**Escherichia coli DNA helicase IV (helD) [P15038]**

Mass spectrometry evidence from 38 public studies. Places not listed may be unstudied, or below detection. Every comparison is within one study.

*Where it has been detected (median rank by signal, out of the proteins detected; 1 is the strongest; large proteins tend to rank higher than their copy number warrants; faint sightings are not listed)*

cultured cells (Escherichia coli with Escherichia virus T7) [no. 860 of 2700 (1 study)]
cultured cells [no. 920 of 2000 (31 studies, middle half 670 to 1200)]
biofilm [no. 1100 of 1800 (1 study)]

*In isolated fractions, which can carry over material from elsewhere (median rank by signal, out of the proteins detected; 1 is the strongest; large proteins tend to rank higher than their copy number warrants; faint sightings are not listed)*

cultured cells, protein aggregates [no. 100 of 2400 (1 study)]
cultured cells, 50S ribosomal subunits [no. 61 of 560 (1 study)]
cultured cells, insoluble fraction [no. 110 of 1100 (1 study)]
cultured cells, membrane vesicles, gradient fraction 10 [no. 340 of 1100 (1 study)]
cultured cells, membrane vesicles [no. 450 of 1500 (1 study)]
cultured cells, membrane vesicles, gradient fraction 11 [no. 530 of 1900 (1 study)]

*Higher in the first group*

periplasmic hGH production (PhoA signal peptide) vs empty vector, in Escherichia coli W3110 Δrha cells carrying a rhamnose-inducible expression vector, grown in LB: 2.3-fold (n=3)
early stationary phase vs exponential phase, in OOPS interphase (protein-RNA adducts) from UV-cross-linked Escherichia coli K-12 DH5α cells grown in M9LB medium: 1.3-fold (n=3)
5x rnpA49 amplification vs rnpA49 parent, both at 40 C, in Escherichia coli K-12 MG1655 cultures: 1.3-fold (n=2)

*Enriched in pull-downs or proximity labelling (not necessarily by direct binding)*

DXPS pull-down vs blank control, in pull-downs from Escherichia coli MG1655 lysate with His-tag immobilized DXPS: quantified only in DXPS bait (n=3, technical repeats)